**PIERCE1 Piercer of microtubule wall 1 protein, Homo sapiens**

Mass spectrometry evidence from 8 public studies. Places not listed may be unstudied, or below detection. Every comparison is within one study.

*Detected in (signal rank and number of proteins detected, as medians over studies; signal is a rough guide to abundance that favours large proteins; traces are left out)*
• nasal epithelium ALI culture; no. 1600 of 4300 (1 study)
• sperm; no. 1800 of 5000 (4 studies, 900 to 3100)
• nasal epithelium ALI culture (Homo sapiens with Severe acute respiratory syndrome coronavirus 2); no. 1800 of 4300 (1 study)
• fibroblastic foci; no. 1600 of 2700 (1 study)
• bronchial epithelial cells; no. 2500 of 3700 (1 study)
• bronchoalveolar lavage fluid; no. 3000 of 4600 (1 study)